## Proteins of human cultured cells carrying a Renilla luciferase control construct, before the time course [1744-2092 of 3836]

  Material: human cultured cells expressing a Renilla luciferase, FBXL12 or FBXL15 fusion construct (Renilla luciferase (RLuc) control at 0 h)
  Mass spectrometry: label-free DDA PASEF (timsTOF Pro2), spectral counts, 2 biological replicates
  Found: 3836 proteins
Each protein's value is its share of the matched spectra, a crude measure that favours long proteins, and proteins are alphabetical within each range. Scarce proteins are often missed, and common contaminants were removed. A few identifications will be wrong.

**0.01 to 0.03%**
  ABCB10
  ABHD16A
  ACAA2
  ACSL4
  ADAM10
  ADD2
  ADNP
  ADPGK
  AGO2
  AK3
  AKAP8L
  ALDH4A1
  ALDH5A1
  AP3M1
  APOE
  ARF4
  ARMT1
  ARPC4
  ASAH1
  ASCC3
  ATG3
  ATP2B4
  ATP5MG
  ATP6V1C1
  ATP6V1G1
  ATXN2
  AURKB
  BCR
  BZW1
  CA8
  CARHSP1
  CASP3
  CBR1
  CCNA2
  CD81
  CDC20
  CDC45
  CDK11B/CDK11A
  CDK5RAP3
  CHID1
  CISD2
  CNP
  COASY
  COG4
  COIL
  COPS8
  COTL1
  COX5A
  CPSF4
  CSTF1
  CSTF2T
  CTBP1
  CTH
  CTSZ
  CUL4A
  DAP3
  DCAF13
  DCUN1D1
  DDAH2
  DHCR7
  DHX36
  DLGAP5
  DNAJA3
  DNPH1
  DSTN
  DUS3L
  DYNLL2
  EIF1AD
  EMC3
  ERH
  ERLIN2
  ESS2
  EXOC1
  EXOSC7
  F11R
  FAM114A2
  FAM120A
  FAM162A
  FAM50A
  FAU
  FIS1
  FLAD1
  FTL
  GAMT
  GBE1
  GCLM
  GMPR
  GNB1
  GNB1L
  GOLGA3
  GPD2
  GRWD1
  GTF2F2
  GTF3C1
  GUSB
  H2BC11
  HM13
  HP1BP3
  HSD17B11
  INTS13
  IRF2BP1
  IRF2BP2
  ITPA
  JPT2
  KIDINS220
  KIF21A
  LACTB2
  LIG1
  LSM14B
  LYRM7
  MAGEC1
  MAP1S
  MAP2K1
  MAVS
  MBNL1
  MCMBP
  MESD
  MFAP1
  MOB1B/MOB1A
  MPC2
  MPG
  MPST
  MRI1
  MRPL4
  MRPL44
  MRPL47
  MRPS18B
  MRPS25
  MRPS31
  MRPS35
  MTHFD2
  MTHFR
  MTR
  MTX2
  MVD
  NBN
  NDC80
  NDUFA10
  NDUFA8
  NDUFB9
  NDUFS8
  NELFCD
  NGLY1
  NIPSNAP1
  NIPSNAP3A
  NIT2
  NLN
  NLRP2
  NQO2
  NTPCR
  NUCKS1
  NUP35
  NUP37
  NUTF2
  OGFOD1
  OGFR
  OPLAH
  ORC3
  ORC4
  ORC5
  OSBPL9
  PAIP1
  PARVB
  PC
  PDCD10
  PDXDC1
  PELO
  PFDN2
  PGLS
  PGRMC1
  PGRMC2
  PHF5A
  PI4KA
  PLAA
  POLR2C
  PPP1CB
  PPP1R7
  PPP2R5A
  PRKAA1
  PRP4K
  PRPF38A
  PRPSAP1
  PRPSAP2
  PRRC1
  PSAP
  PSMD9
  PSME1
  QRICH1
  RAB21
  RAB27A
  RAC1
  RAD21
  RALA
  RANBP3
  RBM26
  RCOR1
  REEP5
  RFC3
  RMDN3
  RNF114
  RNMT
  RPF1
  RPL29
  RPL7L1
  RRP8
  SAFB2
  SAR1B
  SCCPDH
  SCML2
  SEC11A
  SEC16A
  SEC24A
  SEPTIN6
  SEPTIN8
  SH3BGRL
  SH3BGRL3
  SH3GLB1
  SIN3A
  SLC25A6
  SLC4A1AP
  SLTM
  SMARCAD1
  SMN1
  SMPD4
  SNRPB2
  SPTB
  SPTLC1
  SSU72
  STAT5B
  STIM1
  STK24
  STK26
  STOM
  TFCP2
  THOC5
  THUMPD3
  THYN1
  TKFC
  TM9SF3
  TMED9
  TMEM126A
  TMEM209
  TMOD1
  TMX1
  TNKS1BP1
  TRIM33
  TRMT1
  TRRAP
  TSFM
  TXNDC17
  UBE2D2
  UBE2G2
  UBE2M
  UBFD1
  UBLCP1
  UFC1
  UQCRFS1
  URB1
  VAC14
  VPS18
  VPS4A
  WTAP
  ZC3H11A
  ZNF207
  ZNF598

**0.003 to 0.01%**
  AAMP
  AARSD1
  ABCF3
  ABHD10
  ACOT9
  AK4
  AMPD2
  ATOX1
  ATP5MF
  ATP6V0A1
  CD59
  CHMP4B
  CPSF2
  CYB5B
  DDRGK1
  DDX41
  DNAJC19
  DOCK11
  DOCK8
  EMC2
  EMC7
  EXOSC9
  FRG1
  FTH1
  GABPA
  GALK1
  GFUS
  GOLPH3
  GUK1
  HSD17B12
  KDM3B
  KNTC1
  KPNA3
  LARP4B
  LIN28B
  LRIF1
  MAPK14
  MIA3
  MRPL39
  MRPS34
  NDUFA5
  NPM3
  NRBP1
  NUDT19
  NVL
  OARD1
  ODR4
  PAK1IP1
  PGP
  PIGS
  PLCG1
  PLPBP
  POLE
  POLR1D
  POLR2H
  POLRMT
  PPOX
  PPP2R5D
  PREB
  PRIM2
  RBM19
  RBM3
  RIOK1
  RIOK2
  RSF1
  SCD
  SCYL1
  SF3B6
  SHTN1
  SNRPF
  SYPL1
  TBC1D13
  TERF2IP
  TGFB1
  TP53RK
  TUBB4A
  UCHL3
  VPS25
  XRCC1
  YOD1
  YRDC
  YTHDF3
  ZNF330
  ZRANB2